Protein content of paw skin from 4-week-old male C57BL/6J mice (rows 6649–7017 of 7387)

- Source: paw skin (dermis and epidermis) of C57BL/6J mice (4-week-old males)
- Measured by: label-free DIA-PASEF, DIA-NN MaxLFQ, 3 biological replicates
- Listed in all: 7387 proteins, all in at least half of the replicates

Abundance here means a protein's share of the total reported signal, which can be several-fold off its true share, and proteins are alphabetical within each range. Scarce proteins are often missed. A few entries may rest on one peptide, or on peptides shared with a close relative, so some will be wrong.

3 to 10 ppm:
- ATP-binding cassette sub-family A member 7 (Abca7)
- ABC-type oligopeptide transporter ABCB9 (Abcb9)
- Adipocyte-related X-chromosome expressed sequence 1 (Arxes1/Arxes2)
- Asparagine synthetase domain-containing protein 1 (Asnsd1)
- Brain acid soluble protein 1 (Basp1)
- Caskin-2 (Caskin2)
- Caspase-2 (Casp2)
- Coiled-coil domain-containing protein 91 (Ccdc91)
- Cyclin-C (Ccnc)
- CMRF35-like molecule 9 (Cd300lg)
- CD5 antigen-like (Cd5l)
- Cytidine deaminase (Cda)
- Cytosolic iron-sulfur assembly component 2B (Ciao2b)
- Connector enhancer of kinase suppressor of ras 3 (Cnksr3)
- COMM domain-containing protein 8 (Commd8)
- CREB-regulated transcription coactivator 1 (Crtc1)
- Ketimine reductase mu-crystallin (Crym)
- Chondroitin sulfate N-acetylgalactosaminyltransferase 2 (Csgalnact2)
- DNA segment, Chr 6, Wayne State University 163, expressed (D6Wsu163e)
- Diacylglycerol kinase theta (Dgkq)
- ATP-dependent RNA helicase DHX33 (Dhx33)
- Dynein axonemal heavy chain 3 (Dnah3)
- Dystrobrevin beta (Dtnb)
- Ephrin-A3 (Efna3)
- Elastin (Eln)
- Very long chain fatty acid elongase 5 (Elovl5)
- Histone acetyltransferase p300 (Ep300)
- ETS domain-containing transcription factor ERF (Erf)
- Uncharacterized protein FAM241A (Fam241a)
- Fibroblast growth factor receptor 3 (Fgfr3)
- Gap junction beta-4 protein (Gjb4)
- Dihydroxyacetone phosphate acyltransferase (Gnpat)
- General transcription factor IIH subunit 1 (Gtf2h1)
- BLOC-2 complex member HPS6 (Hps6)
- Intraflagellar transport protein 140 homolog (Ift140)
- Interleukin-1 receptor-like 2 (Il1rl2)
- Insulin receptor substrate 1 (Irs1)
- Keratinocyte differentiation factor 1 (Kdf1)
- Kinesin-associated protein 3 (Kifap3)
- Kelch-like protein 22 (Klhl22)
- Lipase member M (Lipm)
- Leucine zipper putative tumor suppressor 2 (Lzts2)
- Transcription factor MafK (Mafk)
- Mitogen-activated protein kinase kinase kinase 5 (Map3k5)
- MAP kinase-activated protein kinase 5 (Mapkapk5)
- Methionine--tRNA ligase, mitochondrial (Mars2)
- Myc-associated zinc finger protein (Maz)
- Metallo-beta-lactamase domain-containing protein 1 (Mblac1)
- Mediator of RNA polymerase II transcription subunit 27 (Med27)
- Muskelin (Mkln1)
- Myeloid cell nuclear differentiation antigen-like protein (Mndal)
- Ras-related protein M-Ras (Mras)
- N-acetylglucosamine-1-phosphodiester alpha-N-acetylglucosaminidase (Nagpa)
- N-acylneuraminate-9-phosphatase (Nanp)
- NADPH-dependent diflavin oxidoreductase 1 (Ndor1)
- Nucleolar protein 3 (Nol3)
- NAD(P)H pyrophosphatase NUDT13, mitochondrial (Nudt13)
- Oncomodulin (Ocm)
- 2-oxoglutarate and iron-dependent oxygenase domain-containing protein 3 (Ogfod3)
- Proton channel OTOP3 (Otop3)
- ATPase PAAT (Paat)
- Progestin and adipoQ receptor family member 3 (Paqr3)
- Peroxisome assembly protein 26 (Pex26)
- Peroxisomal ATPase PEX6 (Pex6)
- Prefoldin subunit 5 (Pfdn5)
- PHD finger protein 20-like protein 1 (Phf20l1)
- Phosphorylase b kinase regulatory subunit alpha, liver isoform (Phka2)
- Protein O-linked-mannose beta-1,4-N-acetylglucosaminyltransferase 2 (Pomgnt2)
- Pentatricopeptide repeat-containing protein 2, mitochondrial (Ptcd2)
- Tyrosine-protein phosphatase non-receptor type 21 (Ptpn21)
- Pseudouridylate synthase PUS7L (Pus7l)
- R3H and coiled-coil domain-containing protein 1 (R3hcc1)
- RNA-binding protein with multiple splicing (Rbpms)
- RCC1 and BTB domain-containing protein 2 (Rcbtb2)
- Ras-related and estrogen-regulated growth inhibitor (Rerg)
- Inactive rhomboid protein 1 (Rhbdf1)
- Guanine nucleotide exchange factor subunit RIC1 (Ric1)
- E3 ubiquitin-protein ligase RNF213 (Rnf213)
- SH3 domain-binding protein 4 (Sh3bp4)
- Solute carrier family 25 member 32 (Slc25a32)
- Mitochondrial glutathione transporter SLC25A40 (Slc25a40)
- Solute carrier family 35 member B1 (Slc35b1)
- Solute carrier family 35 member E1 (Slc35e1)
- Sorting nexin-29 (Snx29)
- Protein spinster homolog 1 (Spns1)
- Signal peptide peptidase-like 3 (Sppl3)
- Synapsin-1 (Syn1)
- Acyl-coenzyme A thioesterase THEM4 (Them4)
- Transmembrane and coiled-coil domains protein 1 (Tmcc1)
- Transmembrane and coiled-coil domain-containing protein 4 (Tmco4)
- Transmembrane emp24 domain-containing protein 11 (Tmed11)
- DGAT1/2-independent enzyme synthesizing storage lipids (Tmem68)
- Zinc finger protein RFP (Trim27)
- Transient receptor potential cation channel subfamily M member 7 (Trpm7)
- Transient receptor potential cation channel subfamily V member 4 (Trpv4)
- tRNA-splicing endonuclease subunit Sen54 (Tsen54)
- Non-receptor tyrosine-protein kinase TYK2 (Tyk2)
- Ubiquitin-protein ligase E3B (Ube3b)
- Serine/threonine-protein kinase ULK1 (Ulk1)
- WW domain-binding protein 4 (Wbp4)
- Protein zwilch homolog (Zwilch)

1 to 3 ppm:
- L-aminoadipate-semialdehyde dehydrogenase-phosphopantetheinyl transferase (Aasdhppt)
- ABC-type organic anion transporter ABCA8B (Abca8b)
- ATP-binding cassette sub-family C member 5 (Abcc5)
- Lysosomal cobalamin transporter ABCD4 (Abcd4)
- Acyl-coenzyme A thioesterase 11 (Acot11)
- Activin receptor type-1 (Acvr1)
- Activin receptor type-1B (Acvr1b)
- Probable inactive tRNA-specific adenosine deaminase-like protein 3 (Adat3)
- Actin filament-associated protein 1 (Afap1)
- Activator of 90 kDa heat shock protein ATPase homolog 2 (Ahsa2)
- Allograft inflammatory factor 1-like (Aif1l)
- A-kinase anchor protein 8-like (Akap8l)
- Retinaldehyde dehydrogenase 3 (Aldh1a3)
- UDP-N-acetylglucosamine transferase subunit ALG14 (Alg14)
- Angiomotin-like protein 2 (Amotl2)
- Aminomethyltransferase, mitochondrial (Amt)
- Ankyrin repeat domain-containing protein 11 (Ankrd11)
- AP-5 complex subunit beta-1 (Ap5b1)
- Rho GTPase-activating protein 29 (Arhgap29)
- Rho guanine nucleotide exchange factor 16 (Arhgef16)
- Rho guanine nucleotide exchange factor 25 (Arhgef25/Kalrn)
- AT-rich interactive domain-containing protein 4A (Arid4a)
- Aryl hydrocarbon receptor nuclear translocator (Arnt)
- Cyclic AMP-dependent transcription factor ATF-7 (Atf7)
- Phospholipid-transporting ATPase 11C (Atp11c)
- Sodium/potassium-transporting ATPase subunit alpha-3 (Atp1a3)
- Ataxin-1-like (Atxn1l)
- Beta-1,3-galactosyltransferase 6 (B3galt6)
- Protein BANP (Banp)
- Bap18
- Protein bicaudal C homolog 1 (Bicc1)
- Bridging integrator 2 (Bin2)
- Bone morphogenetic protein receptor type-2 (Bmpr2)
- BCL2/adenovirus E1B 19 kDa protein-interacting protein 2 (Bnip2)
- Bone marrow stromal antigen 2 (Bst2)
- Phospholipid transfer protein C2CD2L (C2cd2l)
- Splicing factor Cactin (Cactin)
- Calcium-dependent secretion activator 1 (Cadps)
- Cathelicidin antimicrobial peptide (Camp)
- Calpain-15 (Capn15)
- E3 ubiquitin-protein ligase CBL-B (Cblb)
- Coiled-coil domain-containing protein 174 (Ccdc174)
- Protein Daple (Ccdc88c)
- C-C chemokine receptor type 1 (Ccr1)
- CMRF35-like molecule 3 (Cd300ld3)
- CDK5 regulatory subunit-associated protein 2 (Cdk5rap2)
- Centromere protein Q (Cenpq)
- Centromere protein U (Cenpu)
- Centrosome-associated protein 350 (Cep350)
- Chromatin assembly factor 1 subunit A (Chaf1a)
- Carbohydrate sulfotransferase 12 (Chst12)
- Cartilage intermediate layer protein 2 (Cilp2)
- Protein CIP2A (Cip2a)
- Cytoskeleton-associated protein 2 (Ckap2)
- Claudin-8 (Cldn8)
- CCR4-NOT transcription complex subunit 6 (Cnot6)
- Ciliary neurotrophic factor (Cntf)
- Death domain-containing protein CRADD (Cradd)
- Protein cereblon (Crbn)
- D-ribitol-5-phosphate cytidylyltransferase (Crppa)
- Cryptochrome-2 (Cry2)
- Casein kinase I isoform gamma-3 (Csnk1g3)
- Carboxy-terminal domain RNA polymerase II polypeptide A small phosphatase 2 (Ctdsp2)
- CTD small phosphatase-like protein (Ctdspl)
- Collagen triple helix repeat-containing protein 1 (Cthrc1)
- Cytochrome P450 2D26 (Cyp2d26)
- Disheveled-associated activator of morphogenesis 2 (Daam2)
- Diacylglycerol lipase-beta (Daglb)
- Dysbindin domain-containing protein 2 (Dbndd2)
- Triacylglycerol hydrolase DDHD2 (Ddhd2)
- DENN domain-containing protein 2C (Dennd2c)
- Diacylglycerol kinase epsilon (Dgke)
- Deoxyribonuclease-1-like 1 (Dnase1l1)
- Dermatan-sulfate epimerase (Dse)
- Dystrobrevin alpha (Dtna)
- Dysbindin (Dtnbp1)
- Dual specificity protein phosphatase 7 (Dusp7)
- Extracellular matrix protein 2 (Ecm2)
- ETS-related transcription factor Elf-2 (Elf2)
- GTPase Era, mitochondrial (Eral1)
- Exostosin-like 3 (Extl3)
- Fatty acid desaturase 3 (Fads3)
- Constitutive coactivator of peroxisome proliferator-activated receptor gamma (Fam120b)
- Phenylalanine--tRNA ligase, mitochondrial (Fars2)
- F-box only protein 30 (Fbxo30)
- High affinity immunoglobulin gamma Fc receptor I (Fcgr1)
- Protein fem-1 homolog B (Fem1b)
- FYVE, RhoGEF and PH domain-containing protein 4 (Fgd4)
- Fibroblast growth factor 2 (Fgf2)
- FAD-dependent oxidoreductase domain-containing protein 1 (Foxred1)
- Polypeptide N-acetylgalactosaminyltransferase 4 (Galnt4)
- Polypeptide N-acetylgalactosaminyltransferase 6 (Galnt6)
- DNA replication complex GINS protein PSF1 (Gins1)
- Gap junction gamma-3 protein (Gjc3)
- Glucocorticoid-induced transcript 1 protein (Glcci1)
- Gm10881
- Glucocorticoid modulatory element-binding protein 1 (Gmeb1)
- Guanine nucleotide-binding protein subunit beta-4 (Gnb4)
- G protein pathway suppressor 2 (Gps2)
- G-protein-signaling modulator 1 (Gpsm1)
- Grainyhead-like protein 3 homolog (Grhl3)
- Genetic suppressor element 1 (Gse1)
- GTP-binding protein 10 (Gtpbp10)
- HAUS augmin-like complex subunit 5 (Haus5)
- Host cell factor 2 (Hcfc2)
- Histone deacetylase 8 (Hdac8)
- HIRA-interacting protein 3 (Hirip3)
- Homeobox-containing protein 1 (Hmbox1)
- SWI/SNF-related matrix-associated actin-dependent regulator of chromatin subfamily E member 1-related (Hmg20b)
- Heparan sulfate glucosamine 3-O-sulfotransferase 5 (Hs3st5)
- Hyaluronidase-4 (Hyal4)
- Iron-sulfur cluster assembly factor IBA57, mitochondrial (Iba57)
- Intraflagellar transport protein 46 homolog (Ift46)
- Interferon-inducible GTPase 1 (Iigp1)
- Interleukin-6 receptor subunit alpha (Il6ra)
- Innate immunity activator protein (Inava)
- Inhibitor of growth protein 4 (Ing4/Ing5)
- Chromatin-remodeling ATPase INO80 (Ino80)
- INO80 complex subunit C (Ino80c)
- Integrator complex subunit 6-like (Ints6l)
- IQ motif and SEC7 domain-containing protein 2 (Iqsec2)
- KICSTOR complex protein ITFG2 (Itfg2)
- Integrin beta-8 (Itgb8)
- Transcription factor Jun (Jun)
- ER lumen protein-retaining receptor 1 (Kdelr1)
- ER lumen protein-retaining receptor 3 (Kdelr3)
- Lysine-specific demethylase 2B (Kdm2b)
- Lysine-specific demethylase 6A (Kdm6a)
- Uncharacterized protein KIAA1671 (Kiaa1671)
- Kelch-like protein 11 (Klhl11)
- Kelch-like protein 25 (Klhl25)
- Killer cell lectin-like receptor subfamily G member 2 (Klrg2)
- Keratin-associated protein 3-1 (Krtap3-1/Krtap3-2)
- Keratinocyte differentiation-associated protein (Krtdap)
- KxDL motif-containing protein 1 (Kxd1)
- Serine/threonine-protein kinase LMTK2 (Lmtk2)
- Acyl-CoA:lysophosphatidylglycerol acyltransferase 1 (Lpgat1)
- Protein LRATD1 (Lratd1)
- Lymphocyte antigen 6E (Ly6e)
- MAD2L1-binding protein (Mad2l1bp)
- Mediator of RNA polymerase II transcription subunit 13 (Med13)
- Mediator of RNA polymerase II transcription subunit 15 (Med15)
- Midnolin (Midn)
- Mitochondrial dynamics protein MID51 (Mief1)
- Matrix metalloproteinase-9 (Mmp9)
- Vacuolar fusion protein MON1 homolog B (Mon1b)
- DNA-3-methyladenine glycosylase (Mpg)
- Melanoregulin (Mreg)
- Large ribosomal subunit protein bL32m (Mrpl32)
- Large ribosomal subunit protein bL33m (Mrpl33)
- Large ribosomal subunit protein bL34m (Mrpl34)
- Small ribosomal subunit protein uS17m (Mrps17)
- Small ribosomal subunit protein mS40 (Mrps18b)
- Myocardial zonula adherens protein (Myzap)
- NEDD4-binding protein 3 (N4bp3)
- N-alpha-acetyltransferase 38, NatC auxiliary subunit (Naa38)
- N-alpha-acetyltransferase 80 (Naa80)
- H/ACA ribonucleoprotein complex non-core subunit NAF1 (Naf1)
- Next to BRCA1 gene 1 protein (Nbr1)
- Condensin-2 complex subunit D3 (Ncapd3)
- Nucleoside diphosphate kinase, mitochondrial (Nme4)
- Nuclear receptor subfamily 2 group C member 2 (Nr2c2)
- Nuclear receptor subfamily 2 group F member 6 (Nr2f6)
- Non-structural maintenance of chromosomes element 3 homolog (Nsmce3)
- 5'-nucleotidase domain-containing protein 3 (Nt5dc3)
- NudC domain-containing protein 3 (Nudcd3)
- Peroxisomal coenzyme A diphosphatase NUDT7 (Nudt7)
- Nuclear pore membrane glycoprotein 210 (Nup210)
- Origin recognition complex subunit 5 (Orc5)
- Pannexin-3 (Panx3)
- PAX-interacting protein 1 (Paxip1)
- Poly(rC)-binding protein 3 (Pcbp3)
- Myomegalin (Pde4dip)
- cGMP-specific 3',5'-cyclic phosphodiesterase (Pde5a)
- Peroxisome biogenesis factor 10 (Pex10)
- Peroxisomal membrane protein PEX13 (Pex13)
- 6-phosphofructo-2-kinase/fructose-2,6-bisphosphatase 4 (Pfkfb4)
- GPI-specific phospholipase A2-like PGAP3 (Pgap3)
- PHD finger protein 14 (Phf14)
- Phosphatidylinositol 4-kinase type 2-beta (Pi4k2b)
- Piezo-type mechanosensitive ion channel component 1 (Piezo1)
- GPI ethanolamine phosphate transferase 3, catalytic subunit (Pigo)
- Serine/threonine-protein kinase pim-1 (Pim1)
- 1-phosphatidylinositol 4,5-bisphosphate phosphodiesterase beta-1 (Plcb1)
- 1-phosphatidylinositol 4,5-bisphosphate phosphodiesterase delta-3 (Plcd3)
- PI-PLC X domain-containing protein 1 (Plcxd1)
- Placenta-expressed transcript 1 protein (Plet1)
- Plasmolipin (Pllp)
- Phospholipid phosphatase 1 (Plpp1)
- Polyisoprenoid diphosphate/phosphate phosphohydrolase PLPP6 (Plpp6)
- Plexin-D1 (Plxnd1)
- Xaa-Arg dipeptidase (Pm20d2)
- PR domain zinc finger protein 10 (Prdm10)
- Serine/threonine-protein kinase D3 (Prkd3)
- Proline and serine-rich protein 2 (Proser2)
- Vitamin K-dependent protein Z (Proz)
- Psmb9
- Proteasome assembly chaperone 4 (Psmg4)
- tRNA pseudouridine(38/39) synthase (Pus3)
- Pyrin and HIN domain-containing protein 1 (Pyhin1)
- Ras-related protein Rab-40C (Rab40c)
- RNA-binding protein 12B-A (Rbm12b1/Rbm12b2)
- Refilin-B (Rflnb)
- Regulatory factor X-associated protein (Rfxap)
- E3 ubiquitin-protein ligase RLIM (Rlim)
- E3 ubiquitin-protein ligase RNF170 (Rnf170)
- Retinoic acid receptor RXR-beta (Rxrb)
- E3 ubiquitin-protein ligase SH3RF1 (Sh3rf1)
- SH3 and multiple ankyrin repeat domains protein 3 (Shank3)
- SH3KBP1-binding protein 1 (Shkbp1)
- Sialoadhesin (Siglec1)
- NAD-dependent protein deacetylase sirtuin-1 (Sirt1)
- Solute carrier family 12 member 6 (Slc12a6)
- Mitochondrial adenyl nucleotide antiporter SLC25A25 (Slc25a25)
- Nucleotide sugar transporter SLC35B4 (Slc35b4)
- Solute carrier family 35 member F2 (Slc35f2)
- Solute carrier family 35 member F6 (Slc35f6)
- Y+L amino acid transporter 2 (Slc7a6)
- SWI/SNF-related matrix-associated actin-dependent regulator of chromatin subfamily A containing DEAD/H box 1 (Smarcad1)
- Structural maintenance of chromosomes protein 6 (Smc6)
- Nonsense-mediated mRNA decay factor SMG5 (Smg5)
- Survival motor neuron protein (Smn1)
- Clathrin coat assembly protein AP180 (Snap91)
- Son of sevenless homolog 2 (Sos2)
- Transcription factor Sp2 (Sp2)
- Transcription factor Sp3 (Sp3)
- SPARC-like protein 1 (Sparcl1)
- Signal peptide peptidase-like 2B (Sppl2b)
- CMP-N-acetylneuraminate-beta-galactosamide-alpha-2,3-sialyltransferase 1 (St3gal1)
- AMSH-like protease (Stambpl1)
- Double-stranded RNA-binding protein Staufen homolog 2 (Stau2)
- Serine/threonine-protein kinase STK11 (Stk11)
- Serine/threonine-protein kinase 11-interacting protein (Stk11ip)
- Syntaxin-3 (Stx3)
- Suppressor of fused homolog (Sufu)
- TAF5-like RNA polymerase II p300/CBP-associated factor-associated factor 65 kDa subunit 5L (Taf5l)
- Taz
- Transcription factor 12 (Tcf12)
- Transcription elongation factor, mitochondrial (Tefm)
- Teneurin-4 (Tenm4)
- Telomeric repeat-binding factor 2 (Terf2)
- Transcription factor Dp-1 (Tfdp1)
- Transmembrane and coiled-coil domain-containing protein 6 (Tmco6)
- Transmembrane protein 120A (Tmem120a)
- Endosomal/lysosomal proton channel TMEM175 (Tmem175)
- Transmembrane protein 59 (Tmem59)
- Apoptosis-stimulating of p53 protein 2 (Tp53bp2)
- Trafficking protein particle complex subunit 14 (Trappc14)
- Trafficking protein particle complex subunit 6A (Trappc6a)
- E3 ubiquitin-protein ligase TRIM13 (Trim13)
- Tripartite motif-containing protein 26 (Trim26)
- tRNA-splicing endonuclease subunit Sen2 (Tsen2)
- 18S rRNA aminocarboxypropyltransferase (Tsr3)
- Tetratricopeptide repeat protein 39A (Ttc39a)
- Transcription termination factor 2 (Ttf2)
- Thioredoxin, mitochondrial (Txn2)
- Ubiquitin-conjugating enzyme E2 E2 (Ube2e2/Ube2e3)
- Ubiquitin-conjugating enzyme E2 J2 (Ube2j2)
- E3 ubiquitin-protein ligase UBR1 (Ubr1)
- UDP-glucuronic acid decarboxylase 1 (Uxs1)
- Vasorin (Vasn)
- Vacuolar protein sorting-associated protein 37C (Vps37c)
- WD repeat-containing protein 20 (Wdr20)
- WD repeat, SAM and U-box domain-containing protein 1 (Wdsub1)
- WD repeat-containing protein WRAP73 (Wrap73)
- Protein YIPF6 (Yipf6)
- Splicing factor YJU2 (Yju2)
- Zinc finger and SCAN domain-containing protein 26 (Zscan26)